XP_020955504.1 (histone H2B type 1-K), Sus scrofa

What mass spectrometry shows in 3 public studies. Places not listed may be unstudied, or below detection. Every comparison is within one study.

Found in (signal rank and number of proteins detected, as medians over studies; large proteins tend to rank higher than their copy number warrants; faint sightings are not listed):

muscle satellite cells [no. 6 of 2700 (1 study)]
skeletal muscle (thigh) [no. 58 of 1700 (1 study)]
skeletal muscle (upper arm) [no. 62 of 1600 (1 study)]
skeletal muscle [no. 150 of 1800 (2 studies, 79 to 220)]
biceps femoris muscle [no. 110 of 910 (1 study)]
triceps brachii muscle [no. 120 of 950 (1 study)]

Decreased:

differentiated vs proliferating, DMD — satellite cells isolated from skeletal muscle of 3-day-old pigs and expanded in culture — 2.2x (n=4)